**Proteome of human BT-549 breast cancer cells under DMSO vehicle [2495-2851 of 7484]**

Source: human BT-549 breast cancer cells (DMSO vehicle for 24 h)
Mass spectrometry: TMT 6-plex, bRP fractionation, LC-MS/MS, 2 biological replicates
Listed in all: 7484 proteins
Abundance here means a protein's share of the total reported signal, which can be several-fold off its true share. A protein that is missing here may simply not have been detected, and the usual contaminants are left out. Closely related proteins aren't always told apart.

| rank | gene | protein name | share (ppm) |
| --- | --- | --- | --- |
| 2495 | CENPB | Major centromere autoantigen B | 110 |
| 2496 | AGK | Acylglycerol kinase, mitochondrial | 110 |
| 2497 | GCLC | Glutamate--cysteine ligase catalytic subunit | 110 |
| 2498 | AGL | Glycogen debranching enzyme | 110 |
| 2499 | SCAF8 | SR-related and CTD-associated factor 8 | 110 |
| 2500 | MRPL22 | Large ribosomal subunit protein uL22m | 110 |
| 2501 | NUP107 | Nuclear pore complex protein Nup107 | 110 |
| 2502 | KIF3B | Kinesin-like protein KIF3B | 110 |
| 2503 | BANF1 | Barrier-to-autointegration factor | 110 |
| 2504 | TMED4 | Transmembrane emp24 domain-containing protein 4 | 110 |
| 2505 | RAI1 | Retinoic acid-induced protein 1 | 110 |
| 2506 | MFN2 | Mitofusin-2 | 110 |
| 2507 | SURF6 | Surfeit locus protein 6 | 110 |
| 2508 | NAA35 | N-alpha-acetyltransferase 35, NatC auxiliary subunit | 110 |
| 2509 | CHID1 | Chitinase domain-containing protein 1 | 110 |
| 2510 | FNDC3A | Fibronectin type-III domain-containing protein 3A | 110 |
| 2511 | ECI2 | Enoyl-CoA delta isomerase 2 | 110 |
| 2512 | ENOPH1 | Enolase-phosphatase E1 | 110 |
| 2513 | TRAF2 | TNF receptor-associated factor 2 | 110 |
| 2514 | POLR3C | DNA-directed RNA polymerase III subunit RPC3 | 110 |
| 2515 | LSM14B | Protein LSM14 homolog B | 110 |
| 2516 | NAB2 | NGFI-A-binding protein 2 | 110 |
| 2517 | NUTF2 | Nuclear transport factor 2 | 110 |
| 2518 | SCYL2 | SCY1-like protein 2 | 110 |
| 2519 | RTCA | RNA 3'-terminal phosphate cyclase | 110 |
| 2520 | CYP1B1 | Cytochrome P450 1B1 | 110 |
| 2521 | ABCC4 | ATP-binding cassette sub-family C member 4 | 110 |
| 2522 | KDM5C | Lysine-specific demethylase 5C | 110 |
| 2523 | RABEP2 | Rab GTPase-binding effector protein 2 | 110 |
| 2524 | TDRD3 | Tudor domain-containing protein 3 | 110 |
| 2525 | ECD | Protein ecdysoneless homolog | 110 |
| 2526 | AAK1 | AP2-associated protein kinase 1 | 110 |
| 2527 | ACOX1 | Peroxisomal acyl-coenzyme A oxidase 1 | 110 |
| 2528 | NDUFA7 | NADH dehydrogenase [ubiquinone] 1 alpha subcomplex subunit 7 | 110 |
| 2529 | STUB1 | E3 ubiquitin-protein ligase CHIP | 110 |
| 2530 | DNAJC21 | DnaJ homolog subfamily C member 21 | 110 |
| 2531 | ZFYVE16 | Zinc finger FYVE domain-containing protein 16 | 110 |
| 2532 | MYO6 | Unconventional myosin-VI | 110 |
| 2533 | FOXRED2 | FAD-dependent oxidoreductase domain-containing protein 2 | 110 |
| 2534 | EMC3 | ER membrane protein complex subunit 3 | 110 |
| 2535 | EPN1 | Epsin-1 | 110 |
| 2536 | KLC4 | Kinesin light chain 4 | 110 |
| 2537 | SMG6 | Telomerase-binding protein EST1A | 110 |
| 2538 | BMP2K | BMP-2-inducible protein kinase | 110 |
| 2539 | SNF8 | Vacuolar-sorting protein SNF8 | 110 |
| 2540 | SQOR | Sulfide:quinone oxidoreductase, mitochondrial | 110 |
| 2541 | TTF2 | Transcription termination factor 2 | 110 |
| 2542 | GTF2A1 | Transcription initiation factor IIA subunit 1 | 110 |
| 2543 | GGH | Gamma-glutamyl hydrolase | 110 |
| 2544 | HOMER3 | Homer protein homolog 3 | 100 |
| 2545 | COG3 | Conserved oligomeric Golgi complex subunit 3 | 100 |
| 2546 | OSMR | Oncostatin-M-specific receptor subunit beta | 100 |
| 2547 | FASTKD5 | FAST kinase domain-containing protein 5, mitochondrial | 100 |
| 2548 | RPL38 | Large ribosomal subunit protein eL38 | 100 |
| 2549 | LBR | Delta(14)-sterol reductase LBR | 100 |
| 2550 | FADS1 | Acyl-CoA (8-3)-desaturase | 100 |
| 2551 | CBFB | Core-binding factor subunit beta | 100 |
| 2552 | CPOX | Oxygen-dependent coproporphyrinogen-III oxidase, mitochondrial | 100 |
| 2553 | AAMDC | Mth938 domain-containing protein | 100 |
| 2554 | SMTN | Smoothelin | 100 |
| 2555 | VPS33B | Vacuolar protein sorting-associated protein 33B | 100 |
| 2556 | CRIP1 | Cysteine-rich protein 1 | 100 |
| 2557 | CSNK2B | Casein kinase II subunit beta | 100 |
| 2558 | GOLIM4 | Golgi integral membrane protein 4 | 100 |
| 2559 | C9orf78 | Splicing factor C9orf78 | 100 |
| 2560 | ALYREF | THO complex subunit 4 | 100 |
| 2561 | RPTOR | Regulatory-associated protein of mTOR | 100 |
| 2562 | OSGEP | tRNA N6-adenosine threonylcarbamoyltransferase | 100 |
| 2563 | COA6 | Cytochrome c oxidase assembly factor 6 homolog | 100 |
| 2564 | KPNA4 | Importin subunit alpha-3 | 100 |
| 2565 | PLPBP | Pyridoxal phosphate homeostasis protein | 100 |
| 2566 | PDXK | Pyridoxal kinase | 100 |
| 2567 | MAD2L1 | Mitotic spindle assembly checkpoint protein MAD2A | 100 |
| 2568 | KIF20A | Kinesin-like protein KIF20A | 100 |
| 2569 | CNPY2 | Protein canopy homolog 2 | 100 |
| 2570 | GCC1 | GRIP and coiled-coil domain-containing protein 1 | 100 |
| 2571 | PRKCD | Protein kinase C delta type | 100 |
| 2572 | NDUFS6 | NADH dehydrogenase [ubiquinone] iron-sulfur protein 6, mitochondrial | 100 |
| 2573 | BYSL | Bystin | 100 |
| 2574 | PAXX | Protein PAXX | 100 |
| 2575 | AK1 | Adenylate kinase isoenzyme 1 | 100 |
| 2576 | LSM2 | U6 snRNA-associated Sm-like protein LSm2 | 100 |
| 2577 | MPHOSPH8 | M-phase phosphoprotein 8 | 100 |
| 2578 | LUC7L3 | Luc7-like protein 3 | 100 |
| 2579 | MLH1 | DNA mismatch repair protein Mlh1 | 100 |
| 2580 | SH2D4A | SH2 domain-containing protein 4A | 100 |
| 2581 | RIDA | 2-iminobutanoate/2-iminopropanoate deaminase | 100 |
| 2582 | HERC2 | E3 ubiquitin-protein ligase HERC2 | 100 |
| 2583 | MAGED1 | Melanoma-associated antigen D1 | 100 |
| 2584 | FOXK1 | Forkhead box protein K1 | 100 |
| 2585 | GOLPH3 | Golgi phosphoprotein 3 | 100 |
| 2586 | COMT | Catechol O-methyltransferase | 100 |
| 2587 | P4HA3 | Prolyl 4-hydroxylase subunit alpha-3 | 100 |
| 2588 | UACA | Uveal autoantigen with coiled-coil domains and ankyrin repeats | 100 |
| 2589 | ELOB | Elongin-B | 100 |
| 2590 | CTSD | Cathepsin D | 100 |
| 2591 | CMAS | N-acylneuraminate cytidylyltransferase | 100 |
| 2592 | SCAMP3 | Secretory carrier-associated membrane protein 3 | 100 |
| 2593 | LSS | Lanosterol synthase | 100 |
| 2594 | PCBP2 | Poly(rC)-binding protein 2 | 100 |
| 2595 | RAB29 | Ras-related protein Rab-7L1 | 100 |
| 2596 | MARK1 | Serine/threonine-protein kinase MARK1 | 100 |
| 2597 | PRPF38B | Pre-mRNA-splicing factor 38B | 100 |
| 2598 | SUCLG1 | Succinate--CoA ligase [ADP/GDP-forming] subunit alpha, mitochondrial | 100 |
| 2599 | PPIE | Peptidyl-prolyl cis-trans isomerase E | 100 |
| 2600 | CCDC12 | Coiled-coil domain-containing protein 12 | 100 |
| 2601 | PNKP | Bifunctional polynucleotide phosphatase/kinase | 100 |
| 2602 | NAPG | Gamma-soluble NSF attachment protein | 100 |
| 2603 | GALNT7 | N-acetylgalactosaminyltransferase 7 | 100 |
| 2604 | GTF2E1 | General transcription factor IIE subunit 1 | 100 |
| 2605 | BSDC1 | BSD domain-containing protein 1 | 100 |
| 2606 | PRIM1 | DNA primase small subunit | 100 |
| 2607 | PSMB3 | Proteasome subunit beta type-3 | 100 |
| 2608 | OTULIN | Ubiquitin thioesterase otulin | 100 |
| 2609 | TARS2 | Threonine--tRNA ligase, mitochondrial | 100 |
| 2610 | FTH1 | Ferritin heavy chain | 100 |
| 2611 | SYT11 | Synaptotagmin-11 | 100 |
| 2612 | RPS27L | Ribosomal protein eS27-like | 100 |
| 2613 | UHRF2 | E3 ubiquitin-protein ligase UHRF2 | 100 |
| 2614 | CTBP1 | C-terminal-binding protein 1 | 100 |
| 2615 | SBNO1 | Protein strawberry notch homolog 1 | 100 |
| 2616 | BDH1 | D-beta-hydroxybutyrate dehydrogenase, mitochondrial | 100 |
| 2617 | HECTD3 | E3 ubiquitin-protein ligase HECTD3 | 100 |
| 2618 | GPHN | Gephyrin | 100 |
| 2619 | GPKOW | G-patch domain and KOW motifs-containing protein | 100 |
| 2620 | PARG | Poly(ADP-ribose) glycohydrolase | 100 |
| 2621 | CTTNBP2NL | CTTNBP2 N-terminal-like protein | 100 |
| 2622 | SUGP1 | SURP and G-patch domain-containing protein 1 | 100 |
| 2623 | CHUK | Inhibitor of nuclear factor kappa-B kinase subunit alpha | 100 |
| 2624 | DCPS | m7GpppX diphosphatase | 100 |
| 2625 | SLC25A10 | B4DLN1_HUMAN Mitochondrial dicarboxylate carrier | 100 |
| 2626 | SEC61A1 | Protein transport protein Sec61 subunit alpha isoform 1 | 100 |
| 2627 | TMCO1 | Calcium load-activated calcium channel | 100 |
| 2628 | L2HGDH | L-2-hydroxyglutarate dehydrogenase, mitochondrial | 100 |
| 2629 | NDUFS7 | NADH dehydrogenase [ubiquinone] iron-sulfur protein 7, mitochondrial | 100 |
| 2630 | PPM1B | Protein phosphatase 1B | 100 |
| 2631 | NEDD4 | E3 ubiquitin-protein ligase NEDD4 | 100 |
| 2632 | L3HYPDH | Trans-3-hydroxy-L-proline dehydratase | 100 |
| 2633 | TTC28 | Tetratricopeptide repeat protein 28 | 100 |
| 2634 | MAP2K3 | Dual specificity mitogen-activated protein kinase kinase 3 | 100 |
| 2635 | MELK | Maternal embryonic leucine zipper kinase | 100 |
| 2636 | CRABP2 | Cellular retinoic acid-binding protein 2 | 100 |
| 2637 | SCG2 | Secretogranin-2 | 100 |
| 2638 | TECR | Very-long-chain enoyl-CoA reductase | 100 |
| 2639 | ARFGAP2 | ADP-ribosylation factor GTPase-activating protein 2 | 100 |
| 2640 | THOC3 | THO complex subunit 3 | 100 |
| 2641 | MICOS13 | MICOS complex subunit MIC13 | 100 |
| 2642 | COPS6 | COP9 signalosome complex subunit 6 | 100 |
| 2643 | RBBP4 | Histone-binding protein RBBP4 | 100 |
| 2644 | PEX19 | Peroxisomal biogenesis factor 19 | 100 |
| 2645 | BAIAP2 | BAR/IMD domain-containing adapter protein 2 | 100 |
| 2646 | DHCR7 | 7-dehydrocholesterol reductase | 100 |
| 2647 | MGP | Matrix Gla protein | 100 |
| 2648 | NLE1 | Notchless protein homolog 1 | 100 |
| 2649 | RFC3 | Replication factor C subunit 3 | 100 |
| 2650 | OSBPL8 | Oxysterol-binding protein-related protein 8 | 100 |
| 2651 | OXA1L | Mitochondrial inner membrane protein OXA1L | 100 |
| 2652 | FOCAD | Focadhesin | 100 |
| 2653 | CORO7 | Coronin-7 | 100 |
| 2654 | SEL1L | Protein sel-1 homolog 1 | 100 |
| 2655 | AFG2B | ATPase family gene 2 protein homolog B | 100 |
| 2656 | GFM2 | Ribosome-releasing factor 2, mitochondrial | 100 |
| 2657 | NACA | Nascent polypeptide-associated complex subunit alpha | 100 |
| 2658 | RPA2 | Replication protein A 32 kDa subunit | 100 |
| 2659 | PI4KB | Phosphatidylinositol 4-kinase beta | 100 |
| 2660 | SRP9 | Signal recognition particle 9 kDa protein | 100 |
| 2661 | IRAK1 | Interleukin-1 receptor-associated kinase 1 | 100 |
| 2662 | LYAR | Cell growth-regulating nucleolar protein | 100 |
| 2663 | QSOX2 | Sulfhydryl oxidase 2 | 100 |
| 2664 | PAFAH1B3 | Platelet-activating factor acetylhydrolase IB subunit alpha1 | 100 |
| 2665 | BCAS2 | Pre-mRNA-splicing factor SPF27 | 100 |
| 2666 | MICAL1 | [F-actin]-monooxygenase MICAL1 | 100 |
| 2667 | GPSM1 | G-protein-signaling modulator 1 | 100 |
| 2668 | H1-2 | Histone H1.2 | 100 |
| 2669 | MKRN2 | E3 ubiquitin-protein ligase makorin-2 | 100 |
| 2670 | ALDH6A1 | Methylmalonate-semialdehyde/malonate-semialdehyde dehydrogenase [acylating], mitochondrial | 100 |
| 2671 | PPP4R2 | Serine/threonine-protein phosphatase 4 regulatory subunit 2 | 100 |
| 2672 | ARF4 | ADP-ribosylation factor 4 | 100 |
| 2673 | SLIT2 | Slit homolog 2 protein | 100 |
| 2674 | CPLX3 | Complexin-3 | 100 |
| 2675 | AKT1 | RAC-alpha serine/threonine-protein kinase | 100 |
| 2676 | TMEM214 | Transmembrane protein 214 | 99 |
| 2677 | UBE2H | Ubiquitin-conjugating enzyme E2 H | 99 |
| 2678 | COG4 | Conserved oligomeric Golgi complex subunit 4 | 99 |
| 2679 | EIF2B4 | Translation initiation factor eIF2B subunit delta | 99 |
| 2680 | PLRG1 | Pleiotropic regulator 1 | 99 |
| 2681 | SEC24B | Protein transport protein Sec24B | 99 |
| 2682 | MAN1A1 | Mannosyl-oligosaccharide 1,2-alpha-mannosidase IA | 99 |
| 2683 | SRSF10 | Serine/arginine-rich splicing factor 10 | 99 |
| 2684 | NBR1 | Next to BRCA1 gene 1 protein | 99 |
| 2685 | PIGK | GPI-anchor transamidase | 99 |
| 2686 | ABRAXAS2 | BRISC complex subunit Abraxas 2 | 99 |
| 2687 | MIEN1 | Migration and invasion enhancer 1 | 99 |
| 2688 | NIFK | MKI67 FHA domain-interacting nucleolar phosphoprotein | 99 |
| 2689 | HEATR3 | HEAT repeat-containing protein 3 | 99 |
| 2690 | TANC2 | Protein TANC2 | 99 |
| 2691 | PACSIN3 | Protein kinase C and casein kinase substrate in neurons protein 3 | 99 |
| 2692 | MRPL11 | Large ribosomal subunit protein uL11m | 99 |
| 2693 | ZNF512 | Zinc finger protein 512 | 99 |
| 2694 | AGO3 | Protein argonaute-3 | 99 |
| 2695 | FASTKD2 | FAST kinase domain-containing protein 2, mitochondrial | 98 |
| 2696 | HLA-A | HLA class I histocompatibility antigen, A alpha chain | 98 |
| 2697 | MRPL19 | Large ribosomal subunit protein bL19m | 98 |
| 2698 | DDX31 | ATP-dependent DNA helicase DDX31 | 98 |
| 2699 | SNX8 | Sorting nexin-8 | 98 |
| 2700 | FIP1L1 | Pre-mRNA 3'-end-processing factor FIP1 | 98 |
| 2701 | PSMD7 | 26S proteasome non-ATPase regulatory subunit 7 | 98 |
| 2702 | TRIM56 | E3 ubiquitin-protein ligase TRIM56 | 98 |
| 2703 | ORC2 | Origin recognition complex subunit 2 | 98 |
| 2704 | MRPL17 | Large ribosomal subunit protein bL17m | 98 |
| 2705 | TRMT112 | Multifunctional methyltransferase subunit TRM112-like protein | 98 |
| 2706 | SEC14L1 | SEC14-like protein 1 | 98 |
| 2707 | COPS7A | COP9 signalosome complex subunit 7a | 98 |
| 2708 | RAB9A | Ras-related protein Rab-9A | 98 |
| 2709 | NDUFA9 | NADH dehydrogenase [ubiquinone] 1 alpha subcomplex subunit 9, mitochondrial | 98 |
| 2710 | AURKA | Aurora kinase A | 98 |
| 2711 | MRPL24 | Large ribosomal subunit protein uL24m | 98 |
| 2712 | NIPSNAP3A | Protein NipSnap homolog 3A | 98 |
| 2713 | CAVIN3 | Caveolae-associated protein 3 | 98 |
| 2714 | TNPO2 | Transportin-2 | 98 |
| 2715 | MPDZ | Multiple PDZ domain protein | 98 |
| 2716 | SPCS2 | Signal peptidase complex subunit 2 | 98 |
| 2717 | IFI35 | Interferon-induced 35 kDa protein | 98 |
| 2718 | UBQLN4 | Ubiquilin-4 | 98 |
| 2719 | CYCS | Cytochrome c | 98 |
| 2720 | MAP1LC3A | Microtubule-associated protein 1 light chain 3 alpha | 98 |
| 2721 | CCDC80 | Coiled-coil domain-containing protein 80 | 98 |
| 2722 | RAB35 | Ras-related protein Rab-35 | 97 |
| 2723 | PIN4 | Peptidyl-prolyl cis-trans isomerase NIMA-interacting 4 | 97 |
| 2724 | ACTBL2 | Beta-actin-like protein 2 | 97 |
| 2725 | NMT2 | Glycylpeptide N-tetradecanoyltransferase 2 | 97 |
| 2726 | NUMBL | Numb-like protein | 97 |
| 2727 | RNF114 | E3 ubiquitin-protein ligase RNF114 | 97 |
| 2728 | CHAF1B | Chromatin assembly factor 1 subunit B | 97 |
| 2729 | GPC1 | Glypican-1 | 97 |
| 2730 | COX6B1 | Cytochrome c oxidase subunit 6B1 | 97 |
| 2731 | NMRAL1 | NmrA-like family domain-containing protein 1 | 97 |
| 2732 | RPF2 | Ribosome production factor 2 homolog | 97 |
| 2733 | TBL1X | F-box-like/WD repeat-containing protein TBL1X | 97 |
| 2734 | TRIP13 | Pachytene checkpoint protein 2 homolog | 97 |
| 2735 | DAZAP1 | DAZ-associated protein 1 | 97 |
| 2736 | NUP62 | Nuclear pore glycoprotein p62 | 97 |
| 2737 | PPAN | Suppressor of SWI4 1 homolog | 97 |
| 2738 | STK38 | Serine/threonine-protein kinase 38 | 97 |
| 2739 | CDK2 | Cyclin-dependent kinase 2 | 97 |
| 2740 | CDKN2A | Cyclin-dependent kinase inhibitor 2A | 97 |
| 2741 | NEK7 | Serine/threonine-protein kinase Nek7 | 97 |
| 2742 | RAP1B | Ras-related protein Rap-1b | 97 |
| 2743 | CCDC50 | Coiled-coil domain-containing protein 50 | 97 |
| 2744 | DLG5 | Disks large homolog 5 | 97 |
| 2745 | ALKBH5 | RNA demethylase ALKBH5 | 97 |
| 2746 | TNRC6B | Trinucleotide repeat-containing gene 6B protein | 97 |
| 2747 | KIF13A | Kinesin-like protein KIF13A | 97 |
| 2748 | ATAD1 | Outer mitochondrial transmembrane helix translocase | 96 |
| 2749 | RCOR1 | REST corepressor 1 | 96 |
| 2750 | XIAP | E3 ubiquitin-protein ligase XIAP | 96 |
| 2751 | RNPS1 | RNA-binding protein with serine-rich domain 1 | 96 |
| 2752 | FGF2 | Fibroblast growth factor 2 | 96 |
| 2753 | ANP32E | Acidic leucine-rich nuclear phosphoprotein 32 family member E | 96 |
| 2754 | LMF2 | Lipase maturation factor 2 | 96 |
| 2755 | NDUFB3 | NADH dehydrogenase [ubiquinone] 1 beta subcomplex subunit 3 | 96 |
| 2756 | LSG1 | Large subunit GTPase 1 homolog | 96 |
| 2757 | RBBP5 | Retinoblastoma-binding protein 5 | 96 |
| 2758 | SLIRP | SRA stem-loop-interacting RNA-binding protein, mitochondrial | 96 |
| 2759 | ALDH16A1 | Aldehyde dehydrogenase family 16 member A1 | 96 |
| 2760 | NUDT9 | ADP-ribose pyrophosphatase, mitochondrial | 96 |
| 2761 | ATP6V0A1 | V-type proton ATPase 116 kDa subunit a 1 | 96 |
| 2762 | GTPBP10 | GTP-binding protein 10 | 96 |
| 2763 | GPALPP1 | GPALPP motifs-containing protein 1 | 96 |
| 2764 | OBSL1 | Obscurin-like protein 1 | 96 |
| 2765 | ALG2 | Alpha-1,3/1,6-mannosyltransferase ALG2 | 96 |
| 2766 | INTS11 | Integrator complex subunit 11 | 96 |
| 2767 | EXOSC8 | Exosome complex component RRP43 | 96 |
| 2768 | MPST | 3-mercaptopyruvate sulfurtransferase | 96 |
| 2769 | HTATIP2 | Protein HTATIP2 | 96 |
| 2770 | PPP2R5E | Serine/threonine-protein phosphatase 2A 56 kDa regulatory subunit epsilon isoform | 96 |
| 2771 | ATP5PB | ATP synthase peripheral stalk subunit b, mitochondrial | 96 |
| 2772 | RRP1 | Ribosomal RNA processing protein 1 homolog A | 95 |
| 2773 | CDH3 | Cadherin-3 | 95 |
| 2774 | VWA8 | von Willebrand factor A domain-containing protein 8 | 95 |
| 2775 | PCNT | Pericentrin | 95 |
| 2776 | AP2A2 | AP-2 complex subunit alpha-2 | 95 |
| 2777 | EDC3 | Enhancer of mRNA-decapping protein 3 | 95 |
| 2778 | FAM136A | Protein FAM136A | 95 |
| 2779 | MYCBP2 | E3 ubiquitin-protein ligase MYCBP2 | 95 |
| 2780 | GGPS1 | Geranylgeranyl pyrophosphate synthase | 95 |
| 2781 | OSBPL6 | Oxysterol-binding protein-related protein 6 | 95 |
| 2782 | NCOA7 | Nuclear receptor coactivator 7 | 95 |
| 2783 | RSRC2 | Arginine/serine-rich coiled-coil protein 2 | 95 |
| 2784 | TBC1D13 | TBC1 domain family member 13 | 95 |
| 2785 | HMGA1 | High mobility group protein HMG-I/HMG-Y | 95 |
| 2786 | BCL2L13 | Bcl-2-like protein 13 | 95 |
| 2787 | SRPK1 | SRSF protein kinase 1 | 95 |
| 2788 | ETFDH | Electron transfer flavoprotein-ubiquinone oxidoreductase, mitochondrial | 95 |
| 2789 | POLRMT | DNA-directed RNA polymerase, mitochondrial | 95 |
| 2790 | PTER | N-acetyltaurine hydrolase | 95 |
| 2791 | MICU1 | Calcium uptake protein 1, mitochondrial | 95 |
| 2792 | SIL1 | Nucleotide exchange factor SIL1 | 95 |
| 2793 | JMJD1C | Probable JmjC domain-containing histone demethylation protein 2C | 95 |
| 2794 | RALB | Ras-related protein Ral-B | 95 |
| 2795 | STXBP2 | Syntaxin-binding protein 2 | 95 |
| 2796 | NCAM2 | Neural cell adhesion molecule 2 | 95 |
| 2797 | TSC1 | Hamartin | 95 |
| 2798 | PHAX | Phosphorylated adapter RNA export protein | 94 |
| 2799 | SLU7 | Pre-mRNA-splicing factor SLU7 | 94 |
| 2800 | RRP9 | U3 small nucleolar RNA-interacting protein 2 | 94 |
| 2801 | RALGAPB | Ral GTPase-activating protein subunit beta | 94 |
| 2802 | IFT172 | Intraflagellar transport protein 172 homolog | 94 |
| 2803 | TMEM59 | Transmembrane protein 59 | 94 |
| 2804 | ARHGEF18 | Rho guanine nucleotide exchange factor 18 | 94 |
| 2805 | UBL5 | Ubiquitin-like protein 5 | 94 |
| 2806 | MOCS2 | Molybdopterin synthase catalytic subunit | 94 |
| 2807 | EML3 | Echinoderm microtubule-associated protein-like 3 | 94 |
| 2808 | NHLRC2 | NHL repeat-containing protein 2 | 94 |
| 2809 | SMNDC1 | Survival of motor neuron-related-splicing factor 30 | 94 |
| 2810 | TST | Thiosulfate sulfurtransferase | 94 |
| 2811 | FAHD1 | Oxaloacetate tautomerase FAHD1, mitochondrial | 94 |
| 2812 | TRIM26 | Tripartite motif-containing protein 26 | 94 |
| 2813 | IVNS1ABP | Influenza virus NS1A-binding protein | 94 |
| 2814 | ERH | Enhancer of rudimentary homolog | 94 |
| 2815 | KNSTRN | Small kinetochore-associated protein | 94 |
| 2816 | CARS2 | Probable cysteine--tRNA ligase, mitochondrial | 94 |
| 2817 | PHF2 | Lysine-specific demethylase PHF2 | 94 |
| 2818 | CEP44 | Centrosomal protein of 44 kDa | 94 |
| 2819 | PDPK1 | 3-phosphoinositide-dependent protein kinase 1 | 94 |
| 2820 | FAM114A1 | Protein NOXP20 | 94 |
| 2821 | PEX14 | Peroxisomal membrane protein PEX14 | 94 |
| 2822 | ATP13A1 | Endoplasmic reticulum transmembrane helix translocase | 94 |
| 2823 | MIF | Macrophage migration inhibitory factor | 94 |
| 2824 | ATRN | Attractin | 94 |
| 2825 | WFS1 | Wolframin | 93 |
| 2826 | CHTOP | Chromatin target of PRMT1 protein | 93 |
| 2827 | STAU2 | Double-stranded RNA-binding protein Staufen homolog 2 | 93 |
| 2828 | ABI2 | Abl interactor 2 | 93 |
| 2829 | SRRM1 | Serine/arginine repetitive matrix protein 1 | 93 |
| 2830 | CLPP | ATP-dependent Clp protease proteolytic subunit, mitochondrial | 93 |
| 2831 | GATAD2A | Transcriptional repressor p66-alpha | 93 |
| 2832 | PPIL1 | Peptidyl-prolyl cis-trans isomerase-like 1 | 93 |
| 2833 | NOTCH2 | Neurogenic locus notch homolog protein 2 | 93 |
| 2834 | COPS5 | COP9 signalosome complex subunit 5 | 93 |
| 2835 | NDUFS4 | NADH dehydrogenase [ubiquinone] iron-sulfur protein 4, mitochondrial | 93 |
| 2836 | CTHRC1 | Collagen triple helix repeat-containing protein 1 | 93 |
| 2837 | JMY | Junction-mediating and -regulatory protein | 93 |
| 2838 | MRPS23 | Small ribosomal subunit protein mS23 | 93 |
| 2839 | ARHGAP10 | Rho GTPase-activating protein 10 | 93 |
| 2840 | SLC12A7 | Solute carrier family 12 member 7 | 93 |
| 2841 | DIAPH3 | Protein diaphanous homolog 3 | 93 |
| 2842 | DYNLRB1 | Dynein light chain roadblock-type 1 | 93 |
| 2843 | GABARAPL1 | Gamma-aminobutyric acid receptor-associated protein-like 1 | 93 |
| 2844 | SHB | SH2 domain-containing adapter protein B | 93 |
| 2845 | HMGN4 | High mobility group nucleosome-binding domain-containing protein 4 | 93 |
| 2846 | MTCH1 | Mitochondrial carrier homolog 1 | 93 |
| 2847 | SNU13 | NHP2-like protein 1 | 93 |
| 2848 | UBE2C | Ubiquitin-conjugating enzyme E2 C | 93 |
| 2849 | BCKDHA | 2-oxoisovalerate dehydrogenase subunit alpha, mitochondrial | 93 |
| 2850 | SARM1 | NAD(+) hydrolase SARM1 | 93 |
| 2851 | IRGQ | Immunity-related GTPase family Q protein | 92 |